# Drosophila melanogaster speck Arylalkylamine N-acetyltransferase 1

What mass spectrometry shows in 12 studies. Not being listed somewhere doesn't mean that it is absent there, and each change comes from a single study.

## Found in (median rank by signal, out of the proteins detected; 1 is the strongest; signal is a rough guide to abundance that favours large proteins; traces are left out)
- head — no. 600 of 4600 (4 studies, 350 to 1200)
- midgut — no. 550 of 1400 (3 studies, 390 to 950)
- whole body — no. 880 of 3100 (3 studies, 250 to 1900)
- prepupa — no. 2200 of 6900 (1 study)

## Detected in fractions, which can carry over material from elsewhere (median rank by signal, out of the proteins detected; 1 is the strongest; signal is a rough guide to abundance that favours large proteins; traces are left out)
- brain, mitochondria — no. 380 of 2000 (1 study)

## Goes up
- heterozygous dilp1 mutation vs mtDNA mutator alone [whole third instar Drosophila melanogaster larvae]: 1.6-fold (n=4)